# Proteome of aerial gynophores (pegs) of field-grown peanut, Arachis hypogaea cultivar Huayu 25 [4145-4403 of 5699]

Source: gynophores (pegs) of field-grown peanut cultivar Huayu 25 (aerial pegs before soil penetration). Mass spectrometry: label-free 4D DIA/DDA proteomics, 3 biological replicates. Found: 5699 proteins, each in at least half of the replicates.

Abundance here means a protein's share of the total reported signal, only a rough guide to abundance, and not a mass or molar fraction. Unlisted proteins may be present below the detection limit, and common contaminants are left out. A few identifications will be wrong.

rank	symbol	description	share (ppm)	found_in
4145	Ahy_A07g034694	Tubulin beta chain	6.9	3/3
4146	Ahy_A04g021540	Methyltransf_11 domain-containing protein	6.9	3/3
4147	Ahy_B06g079909	Aa_trans domain-containing protein	6.9	3/3
4148	Ahy_A06g030079	GPI ethanolamine phosphate transferase 1	6.9	3/3
4149	Ahy_A03g016564	MFS domain-containing protein	6.9	3/3
4150	Ahy_A06g027645	zinc_ribbon_12 domain-containing protein(predicted)	6.9	3/3
4151	Ahy_A01g001634	Nucleosome assembly protein isoform A(predicted)	6.9	3/3
4152	Ahy_A03g015267	1,3-beta-glucan synthase	6.9	3/3
4153	Ahy_A09g042381	40S ribosomal protein S3a	6.8	3/3
4154	Ahy_A04g021581	Mitochondrial import inner membrane translocase subunit	6.8	3/3
4155	Ahy_B06g080122	S-adenosyl-L-methionine-dependent methyltransferase(predicted)	6.8	3/3
4156	Ahy_A02g010083	FT-interacting protein 1 (Fragment)(predicted)	6.8	3/3
4157	Ahy_A06g026185	calcium-dependent protein kinase 29(predicted)	6.8	3/3
4158	Ahy_B09g099022	Phenylalanine ammonia-lyase	6.8	3/3
4159	Ahy_B06g081645	Ubiquinol-cytochrome c reductase complex chaperone CBP3 isogeny(predicted)	6.8	3/3
4160	Ahy_B10g102917	Photosystem II cp47 protein (Fragment)(predicted)	6.8	3/3
4161	Ahy_B04g069733	Endoglucanase	6.8	3/3
4162	Ahy_B08g089571	PsbP domain-containing protein	6.8	3/3
4163	Ahy_A02g009562	Aminotran_1_2 domain-containing protein	6.8	3/3
4164	Ahy_A01g004719	SHSP domain-containing protein	6.8	3/3
4165	Ahy_B05g074401	SHSP domain-containing protein	6.8	3/3
4166	Ahy_B08g089757	LRRNT_2 domain-containing protein	6.8	3/3
4167	Ahy_B06g081666	O-fucosyltransferase family protein	6.7	3/3
4168	Ahy_B09g094604	Methyltransf_11 domain-containing protein	6.7	3/3
4169	Ahy_A03g011092	Carbonic anhydrase	6.7	3/3
4170	Ahy_A10g048133	NFACT-R_1 domain-containing protein	6.7	3/3
4171	Ahy_A08g041049	4HBT domain-containing protein	6.7	3/3
4172	Ahy_B09g097279	HIV Tat-specific factor 1-like(predicted)	6.7	3/3
4173	Ahy_A05g025786	5-formyltetrahydrofolate cyclo-ligase	6.7	3/3
4174	Ahy_A01g000609	Diphthine methyl ester synthase	6.7	3/3
4175	Ahy_B06g085811	Beta-fructofuranosidase, insoluble isoenzyme CWINV1 isoform A(predicted)	6.7	3/3
4176	Ahy_A03g016112	mitochondrial import inner membrane translocase subunit TIM22-4 isoform X2(predicted)	6.7	3/3
4177	Ahy_A08g041162	Copine-3(predicted)	6.7	3/3
4178	Ahy_A06g027713	enhancer of mRNA-decapping protein 1(predicted)	6.7	3/3
4179	Ahy_A03g016991	AP-2 complex subunit alpha	6.7	3/3
4180	Ahy_B02g057836	eIF-2B GDP-GTP exchange factor subunit alpha	6.7	3/3
4181	Ahy_A01g001734	oligouridylate-binding protein 1 isoform X1(predicted)	6.7	3/3
4182	Ahy_A05g021873	Protein MITOFERRINLIKE 1, chloroplastic (Fragment)(predicted)	6.7	3/3
4183	Ahy_B03g067459	DUF642 family protein(predicted)	6.7	3/3
4184	Ahy_A01g000894	Pyruvate, phosphate dikinase	6.6	3/3
4185	Ahy_A03g011631	Mitochondrial inner membrane protein OXA1(predicted)	6.6	3/3
4186	Ahy_B01g055304	Actin-related protein 2/3 complex subunit 3	6.6	3/3
4187	Ahy_B08g094331	Rab-GAP TBC domain-containing protein	6.6	3/3
4188	Ahy_B02g057743	Metallophos domain-containing protein	6.6	3/3
4189	Ahy_A06g027101	Fn3_like domain-containing protein	6.6	3/3
4190	Ahy_A06g027821	Ribokinase(predicted)	6.6	3/3
4191	Ahy_A05g023337	Asparagine--tRNA ligase	6.6	3/3
4192	Ahy_A05g024973	Cysteine synthase	6.6	3/3
4193	Ahy_A03g011402	Methyltransferase	6.6	3/3
4194	Ahy_A06g026521	Peptidase A1 domain-containing protein	6.6	3/3
4195	Ahy_A02g005963	Glutathione transferase	6.6	3/3
4196	Ahy_A09g042424	subtilisin-like protease SBT1.3(predicted)	6.6	3/3
4197	Ahy_Scaffold1g106791	Pentatricopeptide repeat-containing protein isoform B(predicted)	6.6	3/3
4198	Ahy_B02g058607	Cytochrome oxidase assembly protein(predicted)	6.6	3/3
4199	Ahy_B03g066194	Mediator of RNA polymerase II transcription subunit 25	6.6	3/3
4200	Ahy_A07g036048	Citrate synthase	6.6	3/3
4201	Ahy_B05g077322	V-SNARE domain-containing protein	6.5	3/3
4202	Ahy_A02g007803	FabG (Fragment)(predicted)	6.5	3/3
4203	Ahy_A07g036704	Exostosin domain-containing protein(predicted)	6.5	3/3
4204	Ahy_A10g050793	WD_REPEATS_REGION domain-containing protein	6.5	3/3
4205	Ahy_B03g067497	Disease resistance rpp13-like protein 1-like(predicted)	6.5	3/3
4206	Ahy_A04g021572	N2227 domain-containing protein	6.5	3/3
4207	Ahy_A10g049700	Ribulose bisphosphate carboxylase large chain	6.5	3/3
4208	Ahy_B07g087871	C2 domain-containing protein	6.5	3/3
4209	Ahy_A10g047186	50S ribosomal protein L17(predicted)	6.5	3/3
4210	Ahy_B10g106457	Protein kinase domain-containing protein	6.5	3/3
4211	Ahy_B03g067087	Ribosome-recycling factor, chloroplastic	6.5	3/3
4212	Ahy_B05g079543	WD_REPEATS_REGION domain-containing protein	6.5	3/3
4213	Ahy_A08g039542	LEA_2 domain-containing protein	6.5	3/3
4214	Ahy_B09g094671	Haloalkane dehalogenase	6.5	3/3
4215	Ahy_B09g095302	Glycylpeptide N-tetradecanoyltransferase	6.5	3/3
4216	Ahy_A01g001343	Ribosomal protein L10 family protein(predicted)	6.5	3/3
4217	Ahy_B06g085678	Aldedh domain-containing protein	6.5	3/3
4218	Ahy_B01g051722	Gamma interferon inducible lysosomal thiol reductase(predicted)	6.4	3/3
4219	Ahy_A10g047001	NAD(P)H dehydrogenase (quinone)	6.4	3/3
4220	Ahy_A08g038791	S-adenosyl-L-methionine-dependent methyltransferase(predicted)	6.4	3/3
4221	Ahy_B10g105056	Laminin subunit beta-1(predicted)	6.4	3/3
4222	Ahy_A09g043050	RNA-binding protein Musashi like 2(predicted)	6.4	3/3
4223	Ahy_A09g045700	Endoplasmic reticulum transmembrane protein	6.4	3/3
4224	Ahy_B04g073388	AA_permease_C domain-containing protein	6.4	3/3
4225	Ahy_A09g044575	3-isopropylmalate dehydratase large subunit, chloroplastic isoform B(predicted)	6.4	3/3
4226	Ahy_A03g010612	Haloacid dehalogenase-like hydrolase domain-containing protein isoform A(predicted)	6.4	3/3
4227	Ahy_A03g017023	Transmembrane 9 superfamily member	6.4	3/3
4228	Ahy_A02g007247	Pre-mRNA-processing factor 19	6.4	3/3
4229	Ahy_A09g043936	exosome complex component CSL4(predicted)	6.4	3/3
4230	Ahy_A09g042140	Sulfhydryl oxidase	6.4	3/3
4231	Ahy_B05g076512	Malectin_like domain-containing protein	6.4	3/3
4232	Ahy_A02g007182	Zinc finger CCCH domain-containing protein 40(predicted)	6.3	3/3
4233	Ahy_A05g021838	Membrin(predicted)	6.3	3/3
4234	Ahy_B06g080259	Putative ribosomal protein S11, mitochondrial(predicted)	6.3	3/3
4235	Ahy_A01g000966	AA_TRNA_LIGASE_II_ALA domain-containing protein	6.3	3/3
4236	Ahy_B04g073633	Phospholipase A(1) LCAT3(predicted)	6.3	3/3
4237	Ahy_B04g071701	AT-hook motif nuclear-localized protein	6.3	3/3
4238	Ahy_B06g081156	Putative benzyl alcohol O-benzoyltransferase(predicted)	6.3	3/3
4239	Ahy_B05g079752	Xyloglucan endotransglucosylase/hydrolase	6.3	3/3
4240	Ahy_B03g063663	PMEI domain-containing protein	6.3	3/3
4241	Ahy_B01g051433	Arp2/3 complex 34 kDa subunit	6.3	3/3
4242	Ahy_A03g014794	N6-L-threonylcarbamoyladenine synthase	6.3	3/3
4243	Ahy_B06g081173	Putative myelin-associated oligodendrocyte basic protein-like(predicted)	6.3	3/3
4244	Ahy_B07g088096	TNase-like domain-containing protein	6.3	3/3
4245	Ahy_A06g028200	SRP54 domain-containing protein	6.3	3/3
4246	Ahy_B03g064552	RPN13_C domain-containing protein	6.2	3/3
4247	Ahy_B06g085710	protein EMBRYO DEFECTIVE 514-like(predicted)	6.2	3/3
4248	Ahy_A03g010472	FAD-binding PCMH-type domain-containing protein	6.2	3/3
4249	Ahy_A10g046798	unnamed product(predicted)	6.2	3/3
4250	Ahy_A08g039606	Arogenate dehydratase	6.2	3/3
4251	Ahy_B03g062848	Isochorismatase domain-containing protein	6.2	3/3
4252	Ahy_A04g019604	Aldo_ket_red domain-containing protein	6.2	3/3
4253	Ahy_B02g060269	Geranylgeranyl pyrophosphate synthase chloroplastic-like(predicted)	6.2	3/3
4254	Ahy_A03g010720	Protein kinase domain-containing protein	6.2	3/3
4255	Ahy_B03g067845	Alanine--tRNA ligase	6.2	3/3
4256	Ahy_B03g063993	HVA22-like protein	6.2	3/3
4257	COQ5	2-methoxy-6-polyprenyl-1,4-benzoquinol methylase, mitochondrial	6.2	3/3
4258	Ahy_A01g001516	NADPH--cytochrome P450 reductase	6.2	3/3
4259	Ahy_B10g106293	Annexin(predicted)	6.2	3/3
4260	Ahy_A01g000283	protein CHAPERONE-LIKE PROTEIN OF POR1, chloroplastic(predicted)	6.2	3/3
4261	Ahy_B07g088720	65-kDa microtubule-associated protein 1 isoform A(predicted)	6.2	3/3
4262	Ahy_A05g024983	Putative SNARE associated golgi family protein(predicted)	6.2	3/3
4263	Ahy_A07g031686	Protein disulfide-isomerase	6.1	3/3
4264	Ahy_A04g018619	Thioredoxin-like protein YLS8(predicted)	6.1	3/3
4265	Ahy_B08g094459	Transmembrane protein, putative(predicted)	6.1	3/3
4266	Ahy_A03g013610	RNase_PH domain-containing protein	6.1	3/3
4267	Ahy_A03g016548	BURP domain-containing protein	6.1	3/3
4268	Ahy_B01g053555	TMEM70 family(predicted)	6.1	3/3
4269	Ahy_A09g046565	Ig-like domain-containing protein(predicted)	6.1	3/3
4270	Ahy_A01g000249	Hexosyltransferase	6.1	3/3
4271	Ahy_B01g054021	Maspardin	6.1	3/3
4272	Ahy_B10g102143	Ayr1(predicted)	6.1	3/3
4273	Ahy_A01g001555	Glycosyl transferase(predicted)	6.1	3/3
4274	Ahy_A03g011334	C2 domain-containing protein	6.1	3/3
4275	Ahy_B04g069967	Ent-kaurenoic acid oxidase 2(predicted)	6.1	3/3
4276	Ahy_A06g030077	UPF0051 protein ABCI8(predicted)	6.1	3/3
4277	Ahy_A05g023177	protein CONTINUOUS VASCULAR RING 1(predicted)	6.1	3/3
4278	Ahy_B10g100319	Pectin acetylesterase 8(predicted)	6.1	3/3
4279	Ahy_B03g067840	AAA domain-containing protein	6	3/3
4280	Ahy_A01g003646	PI-PLC X domain-containing protein(predicted)	6	3/3
4281	Ahy_A07g035537	Usp domain-containing protein	6	3/3
4282	Ahy_A10g050138	Alcohol dehydrogenase 1(predicted)	6	3/3
4283	Ahy_A01g000247	L51_S25_CI-B8 domain-containing protein	6	3/3
4284	Ahy_A01g004588	FCP1 homology domain-containing protein	6	3/3
4285	Ahy_A08g040585	Dirigent protein	6	3/3
4286	Ahy_A09g042527	Protein SGT1 like B(predicted)	6	3/3
4287	Ahy_B06g081477	Peptidase A1 domain-containing protein	6	3/3
4288	Ahy_A06g030095	TH1 domain-containing protein	6	3/3
4289	Ahy_B01g055043	Oxysterol-binding protein-related protein 4C(predicted)	6	3/3
4290	Ahy_A07g036113	ATP citrate synthase	6	3/3
4291	Ahy_B09g095821	Phospholipid:diacylglycerol acyltransferase 1(predicted)	6	3/3
4292	Ahy_Scaffold1g106943	Phosphatidylinositol 3,4,5-trisphosphate 3-phosphatase and protein-tyrosine-phosphatase PTEN2A(predicted)	6	3/3
4293	Ahy_B08g089200	Gal_mutarotas_2 domain-containing protein	6	3/3
4294	Ahy_B04g068966	Nudix hydrolase 3-like protein(predicted)	6	3/3
4295	Ahy_A03g010582	RRM domain-containing protein	6	3/3
4296	Ahy_B03g068179	B3 domain-containing transcription factor VRN1(predicted)	6	3/3
4297	Ahy_A04g018633	Protein PIN-LIKES 6(predicted)	6	3/3
4298	Ahy_A02g005535	thaumatin-like protein 1b(predicted)	6	3/3
4299	Ahy_A06g029454	Cofactor assembly of complex protein C, putative(predicted)	6	3/3
4300	Ahy_A06g028911	Protein DETOXIFICATION(predicted)	6	3/3
4301	Ahy_B03g062715	AD domain-containing protein	6	3/3
4302	Ahy_A07g036886	Pantoate--beta-alanine ligase	5.9	3/3
4303	Ahy_B10g101273	Peroxidase	5.9	3/3
4304	Ahy_A08g039596	Endoplasmic reticulum transmembrane protein	5.9	3/3
4305	Ahy_A03g016939	4-coumarate:CoA ligase-like protein(predicted)	5.9	3/3
4306	Ahy_A07g033302	Xylulose kinase	5.9	3/3
4307	Ahy_A05g025836	Beta-fructofuranosidase	5.9	3/3
4308	Ahy_A06g026988	Ubiquitin-like domain-containing protein	5.9	3/3
4309	Ahy_B09g098540	Non-specific serine/threonine protein kinase	5.9	3/3
4310	Ahy_B10g101028	Acetolactate synthase	5.9	3/3
4311	Ahy_A04g017260	Importin N-terminal domain-containing protein	5.9	3/3
4312	Ahy_A04g019121	Thioredoxin domain-containing protein	5.9	3/3
4313	Ahy_B09g099466	CMP-sialic acid transporter	5.9	3/3
4314	Ahy_B05g076471	Ribosomal_L18e/L15P domain-containing protein	5.9	3/3
4315	Ahy_B01g054088	Protein-L-isoaspartate O-methyltransferase	5.9	3/3
4316	Ahy_A10g050413	Prohibitin	5.9	3/3
4317	Ahy_B06g082135	Tho1_MOS11_C domain-containing protein	5.9	3/3
4318	Ahy_B06g084447	Phosphoribosyl-AMP cyclohydrolase	5.9	3/3
4319	Ahy_A02g007010	SWIM-type domain-containing protein(predicted)	5.9	3/3
4320	Ahy_A08g037749	SSD domain-containing protein	5.9	3/3
4321	Ahy_A01g001768	Lysine ketoglutarate reductase	5.8	3/3
4322	Ahy_B04g069240	Protein kinase domain-containing protein	5.8	3/3
4323	Ahy_B07g087531	Peptidase A1 domain-containing protein	5.8	3/3
4324	Ahy_B10g100345	Foie-gras_1 domain-containing protein	5.8	3/3
4325	Ahy_B01g055514	Pleiotropic drug resistance protein 3 isoform D(predicted)	5.8	3/3
4326	Ahy_B07g088791	Cytochrome P450 71D10(predicted)	5.8	3/3
4327	Ahy_A07g035890	Glyceraldehyde-3-phosphate dehydrogenase	5.8	3/3
4328	Ahy_A05g025307	MAT1 domain-containing protein	5.8	3/3
4329	Ahy_B09g094918	Isochorismatase domain-containing protein(predicted)	5.8	3/3
4330	Ahy_B10g105728	RALF(predicted)	5.8	3/3
4331	Ahy_B10g100870	4-hydroxy-4-methyl-2-oxoglutarate aldolase	5.8	3/3
4332	Ahy_B08g092461	Abhydrolase_3 domain-containing protein	5.8	3/3
4333	Ahy_A06g030576	protein EMBRYO DEFECTIVE 514-like(predicted)	5.8	3/3
4334	Ahy_A07g036073	DUF946 family protein(predicted)	5.8	3/3
4335	Ahy_B06g079905	Glutathione reductase	5.8	3/3
4336	Ahy_A08g040230	protein PAT1 homolog(predicted)	5.8	3/3
4337	Ahy_A01g003641	30S ribosomal protein S16-2, chloroplastic/mitochondrial (Fragment)(predicted)	5.7	3/3
4338	Ahy_B03g066445	CN hydrolase domain-containing protein	5.7	3/3
4339	Ahy_A03g012844	AMP-binding domain-containing protein	5.7	3/3
4340	Ahy_A02g008320	Dihydroorotase	5.7	3/3
4341	Ahy_B03g064075	PALP domain-containing protein	5.7	3/3
4342	Ahy_A08g038987	Non-specific serine/threonine protein kinase	5.7	3/3
4343	Ahy_A10g050669	3-hydroxyisobutyryl-CoA hydrolase(predicted)	5.7	3/3
4344	Ahy_A02g009877	Putative polygalacturonase(predicted)	5.7	3/3
4345	Ahy_A07g034719	Lipase_GDSL domain-containing protein	5.7	3/3
4346	Ahy_A09g043953	Protein pelota homolog	5.7	3/3
4347	Ahy_A06g029711	Peroxidase	5.7	3/3
4348	Ahy_B03g068340	Cystatin domain-containing protein	5.7	3/3
4349	Ahy_B10g101263	OCRE domain-containing protein(predicted)	5.7	3/3
4350	Ahy_A07g032427	Clathrin heavy chain	5.7	3/3
4351	Ahy_A10g048927	Dehydrogenase/reductase SDR family member FEY isoform A(predicted)	5.6	3/3
4352	Ahy_B06g084222	mRNA cap-binding protein	5.6	3/3
4353	Ahy_A04g017428	Sulfate adenylyltransferase	5.6	3/3
4354	Ahy_A06g027288	Protein kinase domain-containing protein	5.6	3/3
4355	Ahy_A07g036308	TPR_REGION domain-containing protein	5.6	3/3
4356	Ahy_A01g002743	NADH dehydrogenase (Ubiquinone) complex I, assembly factor 6(predicted)	5.6	3/3
4357	Ahy_A08g041280	Heparanase-like protein 1(predicted)	5.6	3/3
4358	Ahy_A02g006045	Auxin binding protein 1(predicted)	5.6	3/3
4359	Ahy_B04g070048	SHSP domain-containing protein	5.6	3/3
4360	Ahy_B01g055786	WAT1-related protein(predicted)	5.6	3/3
4361	SQD1	UDP-sulfoquinovose synthase	5.6	3/3
4362	Ahy_B06g082843	Pyruvate kinase	5.6	3/3
4363	Ahy_B01g055184	Transmembrane 9 superfamily member	5.6	3/3
4364	Ahy_A09g042320	WPP domain-containing protein	5.6	3/3
4365	Ahy_B01g052900	DAO domain-containing protein	5.6	3/3
4366	Ahy_A04g017242	sphingosine-1-phosphate lyase isoform X1(predicted)	5.5	3/3
4367	Ahy_B06g084527	Aspartate kinase	5.5	3/3
4368	Ahy_Scaffold1g106770	FeS_assembly_P domain-containing protein	5.5	3/3
4369	Ahy_B01g052619	L-ascorbate oxidase(predicted)	5.5	3/3
4370	Ahy_B05g076562	SLH domain-containing protein	5.5	3/3
4371	Ahy_B09g095788	Long chain acyl-CoA synthetase	5.5	3/3
4372	Ahy_A01g002514	NADH dehydrogenase [ubiquinone] 1 beta subcomplex subunit 7	5.5	3/3
4373	Ahy_A09g042393	1,2-dihydroxy-3-keto-5-methylthiopentene dioxygenase	5.5	3/3
4374	Ahy_Scaffold6g108207	Bet_v_1 domain-containing protein	5.5	3/3
4375	Ahy_B10g100951	NADH:ubiquinone reductase (non-electrogenic)	5.5	3/3
4376	Ahy_A08g038840	Calcium-transporting ATPase	5.5	3/3
4377	Ahy_B02g057901	Peptidylprolyl isomerase	5.5	3/3
4378	Ahy_B10g104166	Macro domain-containing protein	5.5	3/3
4379	Ahy_A05g021688	E3 ubiquitin-protein ligase RNF170	5.5	3/3
4380	Ahy_A04g019476	NAD_binding_11 domain-containing protein	5.5	3/3
4381	Ahy_A02g008314	Ribosomal_L2_C domain-containing protein	5.4	3/3
4382	Ahy_B01g055905	A_deaminase domain-containing protein(predicted)	5.4	3/3
4383	Ahy_A05g023165	Protein kinase domain-containing protein	5.4	3/3
4384	Ahy_B01g051466	Aa_trans domain-containing protein	5.4	3/3
4385	Ahy_A07g036459	Phage capsid scaffolding protein (GPO) serine peptidase(predicted)	5.4	3/3
4386	Ahy_A02g010006	Putative reduced growth phenotype protein(predicted)	5.4	3/3
4387	Ahy_A07g031656	Vacuolar protein sorting-associated protein 29	5.4	3/3
4388	Ahy_B02g060880	dTMP kinase	5.4	3/3
4389	Ahy_A10g047590	NAD(P)-bd_dom domain-containing protein	5.4	3/3
4390	Ahy_A07g031542	AMPKBI domain-containing protein	5.4	3/3
4391	Ahy_A10g050664	Glutathione transferase	5.4	3/3
4392	Ahy_A06g030075	Putative FMN-binding split barrel, cellular repressor of E1A-stimulated protein (CREG)(predicted)	5.4	3/3
4393	Ahy_A06g026789	Thioredoxin reductase	5.3	3/3
4394	Ahy_B05g079423	Glycosyltransferase	5.3	3/3
4395	Ahy_B05g074819	3-hydroxyacyl-CoA dehydrogenase	5.3	2/3
4396	Ahy_A06g028933	GrpE protein homolog	5.3	3/3
4397	Ahy_B03g067224	Serine/threonine-protein phosphatase	5.3	3/3
4398	Ahy_A03g016954	Charged multivesicular body protein 3(predicted)	5.3	3/3
4399	Ahy_B06g084444	Calcium-binding mitochondrial carrier protein SCaMC-1 isoform A(predicted)	5.3	3/3
4400	Ahy_A03g010473	FAD-binding PCMH-type domain-containing protein	5.3	3/3
4401	Ahy_B10g103540	N-acyl-L-amino-acid amidohydrolase	5.3	3/3
4402	Ahy_A09g044307	CMP/dCMP-type deaminase domain-containing protein	5.3	3/3
4403	Ahy_B02g057292	MFS domain-containing protein	5.3	3/3